## 5567972 Leucyl-tRNA synthetase, Aedes aegypti

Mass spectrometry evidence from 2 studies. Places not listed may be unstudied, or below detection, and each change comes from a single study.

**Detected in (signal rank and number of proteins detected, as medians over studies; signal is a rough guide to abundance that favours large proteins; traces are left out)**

- embryo (Aedes aegypti with Wolbachia pipientis); no. 480 of 1000 (1 study)
- testis (Aedes aegypti with Wolbachia pipientis); no. 740 of 2400 (1 study)
- Aag-2 cells; no. 650 of 1400 (1 study)
- Aag-2 cells (Aedes aegypti with Chikungunya virus); no. 640 of 1300 (1 study)